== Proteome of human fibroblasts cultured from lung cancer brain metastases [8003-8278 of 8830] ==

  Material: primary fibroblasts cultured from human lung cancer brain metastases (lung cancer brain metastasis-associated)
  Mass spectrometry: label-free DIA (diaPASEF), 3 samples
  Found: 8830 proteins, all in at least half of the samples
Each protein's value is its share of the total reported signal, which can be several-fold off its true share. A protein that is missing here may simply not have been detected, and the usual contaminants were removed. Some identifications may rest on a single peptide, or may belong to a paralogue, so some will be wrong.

gene_name,amount (ppm),detected_in
PPTC7,3.4,3/3
SYNGAP1,3.4,2/3
ASB1,3.4,3/3
PEX2,3.4,3/3
NSUN6,3.4,3/3
ALKBH7,3.4,3/3
FEZ1,3.4,3/3
ATF6,3.4,3/3
POLR1D,3.4,3/3
FBXO21,3.4,3/3
MFSD14A,3.4,3/3
BTBD3,3.4,3/3
CPAP,3.4,3/3
KDM8,3.4,3/3
SYCP2,3.4,3/3
KAT7,3.4,3/3
ST6GAL1,3.4,2/3
ZNF143,3.4,3/3
MFAP2,3.3,2/3
PAQR7,3.3,3/3
SPATA2,3.3,3/3
B3GNT9,3.3,3/3
FKTN,3.3,3/3
KBTBD6,3.3,3/3
STRIP2,3.3,3/3
CDKL5,3.3,3/3
NAB1,3.3,3/3
RSBN1,3.3,3/3
UBE2B,3.3,3/3
WDR83,3.3,3/3
PLPP2,3.3,3/3
DMWD,3.3,3/3
COX10,3.3,3/3
ZNF511,3.3,3/3
MED21,3.3,3/3
TUT1,3.3,3/3
RNF10,3.3,3/3
TRIM46,3.3,3/3
DTWD2,3.3,3/3
NADK,3.3,3/3
METTL17,3.3,3/3
ENTR1,3.3,3/3
KLF12,3.3,3/3
SENP7,3.3,3/3
VMAC,3.3,3/3
SERPINI1,3.3,3/3
FILIP1,3.3,3/3
NCAPD3,3.3,3/3
HERC5,3.3,3/3
CEP112,3.3,3/3
POLL,3.3,3/3
BMP1,3.3,3/3
LYRM9,3.2,2/3
RANGRF,3.2,3/3
ANKRD46,3.2,3/3
SETDB1,3.2,3/3
SUPT7L,3.2,3/3
NEK3,3.2,3/3
DROSHA,3.2,3/3
EPB41L4B,3.2,3/3
TRPC4,3.2,3/3
BTBD8,3.2,3/3
ZNF281,3.2,3/3
ARG1,3.2,3/3
CMIP,3.2,3/3
KIFC3,3.2,3/3
CDK20,3.2,3/3
KAT2B,3.2,3/3
HAUS8,3.2,3/3
R3HCC1L,3.2,3/3
IL1R1,3.2,3/3
METAP1D,3.2,3/3
KAT5,3.2,3/3
MID2,3.2,3/3
PCDHGB4,3.2,2/3
YIPF1,3.2,3/3
INTS8,3.2,3/3
STN1,3.2,3/3
ATP1B2,3.2,2/3
ANKRD34A,3.2,3/3
TRIM41,3.2,3/3
ARL14EP,3.2,3/3
EVL,3.2,3/3
ZNF385A,3.2,3/3
NXT1,3.2,3/3
ZNF740,3.2,3/3
IGSF22,3.2,3/3
CHD6,3.1,3/3
ANKRD16,3.1,3/3
USP54,3.1,3/3
CHST7,3.1,3/3
DNAJA4,3.1,3/3
ACVR2A,3.1,3/3
FMO4,3.1,3/3
TRPC6,3.1,2/3
KIF20B,3.1,3/3
ADCK5,3.1,3/3
MFSD6,3.1,3/3
TNKS,3.1,3/3
MIGA1,3.1,3/3
LENG9,3.1,3/3
CADM1,3.1,2/3
IFT57,3.1,3/3
PRPH,3.1,3/3
FBXL4,3.1,3/3
ABHD17C,3.1,3/3
LIG1,3.1,3/3
ZDHHC6,3.1,3/3
TCAIM,3.1,3/3
HMGCR,3.1,3/3
CWF19L2,3.1,3/3
HMBOX1,3.1,3/3
ZBED5,3.1,3/3
RHPN2,3.1,3/3
ZNF45,3.1,2/3
POP5,3.1,3/3
USP22,3.1,3/3
RBIS,3.1,3/3
SPRY4,3.1,3/3
TMEM39A,3.1,3/3
SIPA1L3,3.1,3/3
NIN,3.1,3/3
KANSL3,3,3/3
TMEM9,3,3/3
CORO2A,3,3/3
CLEC11A,3,2/3
ZCCHC24,3,3/3
ZFYVE27,3,3/3
LRRC15,3,2/3
CLASRP,3,3/3
ADAMTS15,3,3/3
ZNF687,3,3/3
GTPBP3,3,3/3
TUBE1,3,3/3
MEX3C,3,3/3
TCF20,3,3/3
PPP1R3G,3,3/3
CDK19,3,3/3
ZXDC,3,3/3
ELAPOR2,3,3/3
NRDE2,3,3/3
BMAL2,3,3/3
MOSPD1,3,3/3
PIAS4,3,3/3
SS18,3,3/3
MED31,3,3/3
COA5,3,3/3
KLHL36,3,3/3
NEDD9,3,3/3
ANGEL1,3,3/3
FSAF1,3,2/3
POLA2,3,3/3
SLC35F2,3,2/3
MRPL33,3,3/3
PABPC5,3,3/3
RTKN,3,3/3
TCEAL1,3,3/3
MBTPS1,3,3/3
ZNF616,3,3/3
DENND4B,3,3/3
ITM2A,3,3/3
SETD1B,2.9,3/3
EFNA5,2.9,3/3
CAPRIN2,2.9,3/3
SPTA1,2.9,2/3
HHIP,2.9,3/3
KCTD15,2.9,3/3
SAP130,2.9,3/3
TADA2B,2.9,3/3
WTIP,2.9,3/3
WBP1L,2.9,3/3
HAUS3,2.9,3/3
CFAP45,2.9,3/3
ACKR3,2.9,3/3
APLF,2.9,3/3
TOE1,2.9,3/3
ABCA9,2.9,3/3
MAPK13,2.9,3/3
VRK3,2.9,2/3
LGALS9,2.9,3/3
ARID4B,2.9,3/3
PLEKHG3,2.9,3/3
GPS2,2.9,3/3
NFKBIA,2.9,3/3
ANGPT2,2.9,3/3
ECHDC2,2.9,3/3
NFE2L1,2.9,3/3
MAPK12,2.9,3/3
PCSK7,2.9,3/3
ICE2,2.9,3/3
COL4A5,2.9,2/3
CACNA1C,2.9,3/3
ANKRD39,2.9,3/3
TLK2,2.9,3/3
IRF2,2.9,3/3
BCLAF3,2.9,3/3
KLHL18,2.9,3/3
CCSER1,2.9,2/3
MFAP4,2.9,3/3
TESK1,2.9,3/3
PROSER2,2.9,3/3
NEK8,2.9,3/3
HDAC11,2.8,3/3
AMN1,2.8,3/3
AGGF1,2.8,3/3
CACNA1G,2.8,2/3
RPAP2,2.8,3/3
POLRMT,2.8,3/3
TMPRSS6,2.8,3/3
RNFT1,2.8,3/3
ZNF714,2.8,2/3
SGK1,2.8,3/3
CASP2,2.8,3/3
WDR89,2.8,3/3
FBXO11,2.8,3/3
SPPL3,2.8,3/3
TBC1D14,2.8,3/3
CHSY3,2.8,3/3
TUBGCP5,2.8,3/3
MAGI3,2.8,3/3
FRMD4A,2.8,3/3
TRAK2,2.8,3/3
LRRC42,2.8,3/3
CCNL2,2.8,3/3
CCDC183,2.8,2/3
FGL2,2.8,2/3
MUC16,2.8,3/3
CISD3,2.8,3/3
NEU3,2.8,3/3
MAFG,2.8,3/3
DCDC1,2.8,3/3
ZNF521,2.8,2/3
CYTH2,2.8,3/3
ICOSLG,2.8,2/3
EFS,2.8,3/3
PRKCB,2.8,2/3
MITD1,2.8,3/3
ABTB2,2.8,3/3
PCOLCE2,2.7,3/3
TMEM171,2.7,3/3
PAXIP1,2.7,3/3
PHF8,2.7,3/3
ORC4,2.7,3/3
ZNF460,2.7,3/3
ZNF668,2.7,3/3
CDKL1,2.7,3/3
GABPB2,2.7,3/3
EFCAB7,2.7,3/3
TNIP3,2.7,2/3
SAMTOR,2.7,3/3
GPATCH4,2.7,3/3
AREL1,2.7,3/3
RGS3,2.7,3/3
KAT8,2.7,3/3
TMA16,2.7,3/3
ACAN,2.7,3/3
CFAP418,2.7,3/3
KCTD7,2.7,3/3
SNAPC4,2.7,3/3
ZBED1,2.7,3/3
ALKBH8,2.7,3/3
CC2D2A,2.7,3/3
RRP36,2.7,3/3
LIPE,2.7,3/3
ERRFI1,2.7,3/3
TOX,2.7,2/3
EAPP,2.7,3/3
CDK14,2.7,2/3
FKBPL,2.7,3/3
TBC1D32,2.7,3/3
EPC1,2.7,3/3
FBXL12,2.7,3/3
CCDC32,2.6,3/3
POLH,2.6,3/3
MSX1,2.6,3/3
KLHL25,2.6,3/3